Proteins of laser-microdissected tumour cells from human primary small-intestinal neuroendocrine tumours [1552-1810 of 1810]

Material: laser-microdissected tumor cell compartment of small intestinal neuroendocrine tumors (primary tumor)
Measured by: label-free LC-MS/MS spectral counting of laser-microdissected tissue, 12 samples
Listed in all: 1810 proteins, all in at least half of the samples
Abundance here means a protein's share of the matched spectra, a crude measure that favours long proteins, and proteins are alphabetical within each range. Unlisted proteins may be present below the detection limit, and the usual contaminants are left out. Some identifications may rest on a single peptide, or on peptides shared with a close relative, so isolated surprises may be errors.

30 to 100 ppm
Symbol	Protein name
ACADSB	Short/branched chain specific acyl-CoA dehydrogenase, mitochondrial
ADNP	Activity-dependent neuroprotector homeobox protein
AGA	N(4)-(beta-N-acetylglucosaminyl)-L-asparaginase
AGAP3	Arf-GAP with GTPase, ANK repeat and PH domain-containing protein 3
AGMAT	Guanidino acid hydrolase, mitochondrial
ALDH16A1	Aldehyde dehydrogenase family 16 member A1
ALDH1B1	Aldehyde dehydrogenase X, mitochondrial
ALDH3A2	Aldehyde dehydrogenase family 3 member A2
ANP32E	Acidic leucine-rich nuclear phosphoprotein 32 family member E
ANXA1	Annexin A1
AOC1	Diamine oxidase [copper-containing]
APOO	MICOS complex subunit MIC26
ARMCX3	Armadillo repeat-containing X-linked protein 3
ARPC5	Actin-related protein 2/3 complex subunit 5
ATP6V1F	V-type proton ATPase subunit F
BAG1	BAG family molecular chaperone regulator 1
BANF1	Barrier-to-autointegration factor
BRD3	Bromodomain-containing protein 3
BROX	BRO1 domain-containing protein BROX
C11orf54	Ester hydrolase C11orf54
C2CD4C	C2 calcium-dependent domain-containing protein 4C
C8orf82	UPF0598 protein C8orf82
CARS1	Cysteine--tRNA ligase, cytoplasmic
CBX3	Chromobox protein homolog 3
CDC37	Hsp90 co-chaperone Cdc37
CDK5RAP3	CDK5 regulatory subunit-associated protein 3
CETN2	Centrin-2
CHD7	Chromodomain-helicase-DNA-binding protein 7
CHKB	Choline/ethanolamine kinase
CHLSN	Protein cholesin
CLU	Clusterin
CMTM8	CKLF-like MARVEL transmembrane domain-containing protein 8
CMTR1	Cap-specific mRNA (nucleoside-2'-O-)-methyltransferase 1
COQ8A	Atypical kinase COQ8A, mitochondrial
CORO1C	Coronin-1C
COX17	Cytochrome c oxidase copper chaperone
COX7A2L	Cytochrome c oxidase subunit 7A2-like, mitochondrial
COX7C	Cytochrome c oxidase subunit 7C, mitochondrial
CPD	Carboxypeptidase D
CRISPLD1	Cysteine-rich secretory protein LCCL domain-containing 1
CSNK1D	Casein kinase I isoform delta
CUTA	Protein CutA
CYC1	Cytochrome c1, heme protein, mitochondrial
DBT	Lipoamide acyltransferase component of branched-chain alpha-keto acid dehydrogenase complex, mitochondrial
DCTN3	Dynactin subunit 3
DDX24	ATP-dependent RNA helicase DDX24
DENND2A	DENN domain-containing protein 2A
DNAJB1	DnaJ homolog subfamily B member 1
DPYSL4	Dihydropyrimidinase-related protein 4
EEF1A2	Elongation factor 1-alpha 2
EEF1E1	Eukaryotic translation elongation factor 1 epsilon-1
EIF1AY/EIF1AX	Eukaryotic translation initiation factor 1A, Y-chromosomal
EIF1B/EIF1	Eukaryotic translation initiation factor 1b
EIF3J	Eukaryotic translation initiation factor 3 subunit J
EIF5B	Eukaryotic translation initiation factor 5B
ELOA	Elongin-A
EMC1	ER membrane protein complex subunit 1
EMILIN1	EMILIN-1
ENPP6	Glycerophosphocholine cholinephosphodiesterase ENPP6
EPB41L3	Band 4.1-like protein 3
EPHX1	Epoxide hydrolase 1
ERGIC1	Endoplasmic reticulum-Golgi intermediate compartment protein 1
ERLEC1	Endoplasmic reticulum lectin 1
ERLIN1	Erlin-1
ESYT1	Extended synaptotagmin-1
EXOC8	Exocyst complex component 8
F10	Coagulation factor X
FAM174A	Membrane protein FAM174A
FAM98C	Protein FAM98C
FARP1	FERM, ARHGEF and pleckstrin domain-containing protein 1
FBXO2	F-box only protein 2
FBXO22	F-box only protein 22
FDX1	Adrenodoxin, mitochondrial
FEN1	Flap endonuclease 1
FKBP2	Peptidyl-prolyl cis-trans isomerase FKBP2
FLOT2	Flotillin-2
FMO5	Flavin-containing monooxygenase 5
FSD1L	FSD1-like protein
G3BP1	Ras GTPase-activating protein-binding protein 1
GABRA3	Gamma-aminobutyric acid receptor subunit alpha-3
GATD1	Glutamine amidotransferase-like class 1 domain-containing protein 1
GBA1	Lysosomal acid glucosylceramidase
GCA	Grancalcin
GET3	ATPase GET3
GGCT	Gamma-glutamylcyclotransferase
GHDC	GH3 domain-containing protein
GLO1	Lactoylglutathione lyase
GNPDA1	Glucosamine-6-phosphate deaminase 1
GOLIM4	Golgi integral membrane protein 4
H1-3	Histone H1.3
HDAC1	Histone deacetylase 1
HDAC2	Histone deacetylase 2
HGD	Homogentisate 1,2-dioxygenase
HMCN2	Hemicentin-2
HNRNPH2	Heterogeneous nuclear ribonucleoprotein H2
HNRNPLL	Heterogeneous nuclear ribonucleoprotein L-like
HSD17B11	Estradiol 17-beta-dehydrogenase 11
HSP90AB2P	Putative heat shock protein HSP 90-beta 2
HSPA2	Heat shock-related 70 kDa protein 2
ILVBL	2-hydroxyacyl-CoA lyase 2
ING1	Inhibitor of growth protein 1
IPO7	Importin-7
IRF2BP1	Interferon regulatory factor 2-binding protein 1
KATNAL2	Katanin p60 ATPase-containing subunit A-like 2
KGD4	Alpha-ketoglutarate dehydrogenase component 4
LFNG	Beta-1,3-N-acetylglucosaminyltransferase lunatic fringe
LMCD1	LIM and cysteine-rich domains protein 1
LSM6	U6 snRNA-associated Sm-like protein LSm6
LSR	Lipolysis-stimulated lipoprotein receptor
LSS	Lanosterol synthase
MAGOH/MAGOHB	Protein mago nashi homolog
MAL2	Protein MAL2
MAPK14	Mitogen-activated protein kinase 14
MAPK15	Mitogen-activated protein kinase 15
MAPRE2	Microtubule-associated protein RP/EB family member 2
MAT2A	S-adenosylmethionine synthase isoform type-2
MCCC2	Methylcrotonoyl-CoA carboxylase beta chain, mitochondrial
ME1	NADP-dependent malic enzyme
METTL3	N(6)-adenosine-methyltransferase catalytic subunit METTL3
MFN2	Mitofusin-2
MGLL	Monoglyceride lipase
MIA2/CTAGE1	Melanoma inhibitory activity protein 2
MIA3	Transport and Golgi organization protein 1 homolog
MMTAG2	Multiple myeloma tumor-associated protein 2
MOCS3	Adenylyltransferase and sulfurtransferase MOCS3
MRPL53	Large ribosomal subunit protein mL53
MSI2	RNA-binding protein Musashi homolog 2
MTPN	Myotrophin
MYO18B	Unconventional myosin-XVIIIb
MYO7B	Unconventional myosin-VIIb
NAE1	NEDD8-activating enzyme E1 regulatory subunit
NAXE	NAD(P)H-hydrate epimerase
NDUFA4	Cytochrome c oxidase subunit NDUFA4
NDUFB8	NADH dehydrogenase [ubiquinone] 1 beta subcomplex subunit 8, mitochondrial
NDUFS6	NADH dehydrogenase [ubiquinone] iron-sulfur protein 6, mitochondrial
NECAP1	Adaptin ear-binding coat-associated protein 1
NELFA	Negative elongation factor A
NFS1	Cysteine desulfurase
NIPSNAP3A	Protein NipSnap homolog 3A
NME2	Nucleoside diphosphate kinase B
NOLC1	Nucleolar and coiled-body phosphoprotein 1
NPW	Neuropeptide W
NSMCE3	Non-structural maintenance of chromosomes element 3 homolog
NT5C	5'(3')-deoxyribonucleotidase, cytosolic type
NT5C3A	Cytosolic 5'-nucleotidase 3A
NT5DC1	5'-nucleotidase domain-containing protein 1
NTPCR	Cancer-related nucleoside-triphosphatase
NUDT3	Diphosphoinositol polyphosphate phosphohydrolase 1
NUP35	Nucleoporin NUP35
OR10AC1	Olfactory receptor 10AC1
PANK2	Pantothenate kinase 2, mitochondrial
PAPSS1	Bifunctional 3'-phosphoadenosine 5'-phosphosulfate synthase 1
PCBP3	Poly(rC)-binding protein 3
PCYT2	Ethanolamine-phosphate cytidylyltransferase
PGP	Glycerol-3-phosphate phosphatase
PMPCB	Mitochondrial-processing peptidase subunit beta
POLR2H	DNA-directed RNA polymerases I, II, and III subunit RPABC3
PPP1R8	Nuclear inhibitor of protein phosphatase 1
PRAF2	PRA1 family protein 2
PRCC	Proline-rich protein PRCC
PRKACA/PRKACB	cAMP-dependent protein kinase catalytic subunit alpha
PRMT1	Protein arginine N-methyltransferase 1
PRMT5	Protein arginine N-methyltransferase 5
PRNP	Major prion protein
PSMB9	Proteasome subunit beta type-9
PSMC4	26S proteasome regulatory subunit 6B
PSMD13	26S proteasome non-ATPase regulatory subunit 13
PSMD8	26S proteasome non-ATPase regulatory subunit 8
PSME3	Proteasome activator complex subunit 3
PSMG1	Proteasome assembly chaperone 1
PTGES3	Prostaglandin E synthase 3
PYGM	Glycogen phosphorylase, muscle form
RAB17	Ras-related protein Rab-17
RAB18	Ras-related protein Rab-18
RAB3GAP2	Rab3 GTPase-activating protein non-catalytic subunit
RABGGTA	Geranylgeranyl transferase type-2 subunit alpha
RBM42	RNA-binding protein 42
RBM47	RNA-binding protein 47
RBMXL1	RNA binding motif protein, X-linked-like-1
RNF20	E3 ubiquitin-protein ligase BRE1A
RPL11	Large ribosomal subunit protein uL5
RPRD2	Regulation of nuclear pre-mRNA domain-containing protein 2
RPS24	Small ribosomal subunit protein eS24
RTBDN	Retbindin
RTCA	RNA 3'-terminal phosphate cyclase
RUFY1	RUN and FYVE domain-containing protein 1
SAMM50	Sorting and assembly machinery component 50 homolog
SBDS	Ribosome maturation protein SBDS
SCAF4/SCAF8	SR-related and CTD-associated factor 4
SCAMP2	Secretory carrier-associated membrane protein 2
SEC11A	Signal peptidase complex catalytic subunit SEC11A
SEC61B	Protein transport protein Sec61 subunit beta
SF3A2	Splicing factor 3A subunit 2
SF3B5	Splicing factor 3B subunit 5
SFXN3	Sideroflexin-3
SHROOM3	Protein Shroom3
SKIC8	Superkiller complex protein 8
SLC2A13	Proton myo-inositol cotransporter
SLC30A9	Proton-coupled zinc antiporter SLC30A9, mitochondrial
SLK	STE20-like serine/threonine-protein kinase
SMARCB1	SWI/SNF-related matrix-associated actin-dependent regulator of chromatin subfamily B member 1
SMIM20	Small integral membrane protein 20
SNAPIN	SNARE-associated protein Snapin
SNRPGP15/SNRPG	Putative small nuclear ribonucleoprotein G-like protein 15
SOD2	Superoxide dismutase [Mn], mitochondrial
SPAG1	Sperm-associated antigen 1
SPTBN2	Spectrin beta chain, non-erythrocytic 2
SQOR	Sulfide:quinone oxidoreductase, mitochondrial
SRSF3	Serine/arginine-rich splicing factor 3
STIM1	Stromal interaction molecule 1
STT3A	Dolichyl-diphosphooligosaccharide--protein glycosyltransferase subunit STT3A
STT3B	Dolichyl-diphosphooligosaccharide--protein glycosyltransferase subunit STT3B
SUGP2	SURP and G-patch domain-containing protein 2
SUGT1	Protein SGT1 homolog
SUN2	SUN domain-containing protein 2
SUPT5H	Transcription elongation factor SPT5
SYP	Synaptophysin
TAC1	Protachykinin-1
TBL2	Transducin beta-like protein 2
TCEAL4	Transcription elongation factor A protein-like 4
TCERG1	Transcription elongation regulator 1
THNSL1	Threonine synthase-like 1
THUMPD1	THUMP domain-containing protein 1
TIMM44	Mitochondrial import inner membrane translocase subunit TIM44
TJP1	Tight junction protein 1
TMEM109	Voltage-gated monoatomic cation channel TMEM109
TMEM11	Transmembrane protein 11, mitochondrial
TMEM33	Transmembrane protein 33
TMOD3	Tropomodulin-3
TNRC6B	Trinucleotide repeat-containing gene 6B protein
TOP2B	DNA topoisomerase 2-beta
TOPAZ1	Protein TOPAZ1
TP53I3	Quinone oxidoreductase PIG3
TRA2B	Transformer-2 protein homolog beta
TRAPPC3	Trafficking protein particle complex subunit 3
TRIM72	Tripartite motif-containing protein 72
TRIR	Telomerase RNA component interacting RNase
TTN	Titin
TWF2	Twinfilin-2
TXNRD2	Thioredoxin reductase 2, mitochondrial
U2AF1	Splicing factor U2AF 35 kDa subunit
UBE4A	Ubiquitin conjugation factor E4 A
UBTF	Nucleolar transcription factor 1
UFC1	Ubiquitin-fold modifier-conjugating enzyme 1
UMPS	Uridine 5'-monophosphate synthase
UNC45A	Protein unc-45 homolog A
UPF1	Regulator of nonsense transcripts 1
UQCRH	Cytochrome b-c1 complex subunit 6, mitochondrial
VPS25	Vacuolar protein-sorting-associated protein 25
VPS51	Vacuolar protein sorting-associated protein 51 homolog
VSX1	Visual system homeobox 1
WARS1	Tryptophan--tRNA ligase, cytoplasmic
WASF2	Actin-binding protein WASF2
WASHC1/WASH3P/WASH6P	WASH complex subunit 1
WASHC2A	WASH complex subunit 2A
WDR37	WD repeat-containing protein 37
XRCC1	DNA repair protein XRCC1
ZNF579	Zinc finger protein 579
ZNF638	Zinc finger protein 638